## Beta-enolase (ENO3), Salmo salar

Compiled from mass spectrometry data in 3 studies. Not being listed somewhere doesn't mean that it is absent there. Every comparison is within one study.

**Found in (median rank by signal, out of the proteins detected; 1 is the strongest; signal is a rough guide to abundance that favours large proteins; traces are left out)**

blood plasma | rank 180 of 370 (1 study)
pituitary gland | rank 1100 of 9400 (1 study)
blood serum | rank 270 of 440 (1 study)
medulla oblongata | rank 3500 of 9100 (1 study)
telencephalon | rank 3600 of 9700 (1 study)
cerebellum | rank 3800 of 9300 (1 study)
optic tectum | rank 4600 of 9400 (1 study)